# Zhx2 (Zinc fingers and homeoboxes protein 2) in Mus musculus

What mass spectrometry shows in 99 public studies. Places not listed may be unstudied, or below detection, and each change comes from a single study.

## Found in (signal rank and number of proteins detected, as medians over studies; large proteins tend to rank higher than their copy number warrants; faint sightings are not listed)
  E0771 cells  no. 1400 of 6000 (1 study)
  naive CD4+ T cells  no. 1700 of 4200 (2 studies, 1200 to 2200)
  hepatoma cells  no. 2400 of 8600 (1 study)
  CD4+ T cells  no. 2200 of 7100 (3 studies, 2200 to 2400)
  glomeruli  no. 3100 of 9700 (1 study)
  activated CD4+ T cells  no. 2300 of 4600 (2 studies, 2000 to 2600)
  intestinal crypts  no. 2200 of 4100 (1 study)
  naive CD8+ T cells  no. 2300 of 4700 (2 studies, 2100 to 2600)
  ML-1 cells  no. 2900 of 7000 (1 study)
  forebrain  no. 3100 of 7600 (1 study)
  MH22a cells  no. 2900 of 6300 (1 study)
  B cells  no. 3000 of 6800 (2 studies, 1900 to 4100)
  T cells  no. 2600 of 5100 (2 studies, 1700 to 3500)
  Th2 cells  no. 3100 of 7200 (1 study)
  liver sinusoidal endothelial cells  no. 3000 of 6500 (1 study)
  ovary  no. 3400 of 7900 (1 study)
  hepatocytes  no. 3300 of 7100 (2 studies, 3100 to 3600)
  inhibitory forebrain neurons  no. 2500 of 3800 (1 study)
  activated B cells  no. 3700 of 7800 (2 studies, 3000 to 4400)
  glomerulus  no. 3400 of 6300 (3 studies, 2900 to 3700)
  forebrain excitatory neurons  no. 2900 of 4700 (1 study)
  CD8+ T cells  no. 3600 of 6900 (4 studies, 3300 to 4300)
  aorta  no. 2900 of 4600 (2 studies, 2700 to 3200)
  heart  no. 3200 of 5400 (2 studies, 3100 to 3300)
  astrocytes  no. 3600 of 6800 (2 studies, 2000 to 5200)
  C2C12 cells  no. 3800 of 7200 (1 study)
  brown adipose tissue  no. 3200 of 5300 (1 study)
  embryonic fibroblasts  no. 3900 of 7900 (2 studies, 3500 to 4400)
  kidney tubules  no. 3600 of 6600 (1 study)
  kidney  no. 4000 of 7900 (3 studies, 3400 to 4200)
  kidney glomerulus  no. 4200 of 8800 (1 study)
  microglia  no. 3800 of 7000 (3 studies, 1800 to 4400)
  lymph node T cells  no. 3800 of 7000 (1 study)
  marginal zone B cells  no. 3200 of 4900 (1 study)
  splenic marginal zone B cells  no. 3200 of 4900 (1 study)
  thoracic aorta  no. 4200 of 7900 (1 study)
  liver  no. 3900 of 6600 (15 studies, middle half 3200 to 4100)
  B16-F10 cells  no. 4100 of 7400 (1 study)
  embryo head  no. 4300 of 7400 (1 study)
  diaphragm  no. 3900 of 6100 (1 study)
  thymus  no. 4500 of 8000 (1 study)
  brain  no. 5200 of 11000 (1 study)
  lung  no. 4000 of 6500 (4 studies, 2500 to 5300)
  cortical neurons  no. 4300 of 6900 (3 studies, 290 to 4500)
  cardiac outflow tract  no. 4100 of 6200 (1 study)
  hippocampus  no. 4800 of 8400 (1 study)
  blood progenitor cells  no. 4800 of 8300 (1 study)
  embryonic cerebral cortex  no. 4200 of 6200 (2 studies, 3600 to 4700)
  spleen  no. 4900 of 8400 (4 studies, 2100 to 5700)
  testis  no. 5200 of 9600 (2 studies, 5200 to 5300)
  spinal cord stem cell cultures  no. 4800 of 7700 (1 study)
  MIN6 cells  no. 5100 of 8300 (1 study)
  primary neurons  no. 5400 of 9200 (1 study)
  striatum  no. 5400 of 8800 (1 study)
  intestinal epithelial cells  no. 5000 of 7300 (1 study)
  fibroblasts  no. 5200 of 7900 (1 study)
  Hepa 1-6 cells  no. 5200 of 7800 (1 study)
  subcutaneous adipose tissue  no. 6000 of 8700 (1 study)

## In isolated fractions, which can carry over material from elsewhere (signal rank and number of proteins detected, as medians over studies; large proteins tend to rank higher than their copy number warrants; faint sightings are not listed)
  liver, extracellular matrix  no. 530 of 2800 (1 study)

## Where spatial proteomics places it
  nucleus  liver

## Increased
  primary B cells from mouse lymph nodes | activated vs naive | 1.7× (n=3)
  B cells purified from lymph nodes of adult C57BL/6 mice | anti-IgM + anti-CD40 + IL-4 (40 h) vs naive | 1.7× (n=3)
  B cells purified from lymph nodes of adult C57BL/6 mice | anti-IgM + IL-4 (40 h) vs naive | 1.6× (n=3)
  sorted CD45-intermediate B220-intermediate IgM-negative pro- and pre-B cell precursors from bone marrow of mice | leukemia with homozygous mutant IL7R vs control pro/pre-B cells | 3.6× (n=3)
  primary CD4+ T cells from mice transduced with an empty vector | CD3/CD28 activation for 24 h vs non-stimulated, empty vector | 1.6× (n=4)
  spleen of C57BL/6J mice | 4 weeks vs 1 week of age | 2.3× (n=10)

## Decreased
  splenic CD23+ B cells from mice, purified and stimulated in vitro | TLR9 ligand added vs none, in wild-type B cells stimulated with anti-IgM and anti-CD40 | 1.9× (n=4)
  splenic CD23+ B cells from mice, purified and stimulated in vitro | TLR9 ligand added vs none, in Rock1 knockout B cells stimulated with anti-IgM and anti-CD40 | 2.1× (n=4)
  FACS-sorted blood progenitor cells from mice | GATA-2 -77 enhancer mutant vs wild type | 1.7× (n=3)
  interscapular brown adipose tissue of mice | high-fat diet vs normal chow diet | 1.3× (n=4)
  CD8 T cells from spleen of mice | Ant2 knockout vs wild type | quantified only in Wild type (n=5)
  CD8+ T cells from wild-type mice | CD3/CD28 stimulation for 48 h vs not stimulated, Foxk1 knockout | 2× (n=4)

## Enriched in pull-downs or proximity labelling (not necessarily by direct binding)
  DNA pull-downs from nuclear extracts of mouse 38B9 pre-B lymphoma cells | wild-type Emu enhancer bait vs Emu enhancer with reversed CORE sequence bait | 2.1× (n=6)
  anti-HA pull-downs from mouse B3 pre-B cells | HA-IKZF1 wild-type pull-down vs control cells pull-down | 42× (n=3)
  chromatin immunoprecipitates from formaldehyde-crosslinked lung of C57BL/6N mice | BMAL1 pull-down vs IgG control, ZT7 | quantified only in BMAL1 ZT7 (n=3)

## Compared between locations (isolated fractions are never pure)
  Mus musculus | kidney vs brain | 1.6× higher (n=2)
  Mus musculus | liver vs brain | 1.6× higher (n=2)

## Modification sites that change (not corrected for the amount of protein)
  S719 phosphorylation (Q8C0C0): liver of mice | long-acting glucagon analogue vs vehicle, chow diet | 2× lower (n=4)
  T439 phosphorylation (Q8C0C0): mouse Ba/F3 pro-B cells expressing JAK2 | EPO vs untreated, wild-type JAK2 | quantified only in WT untreated (n=4)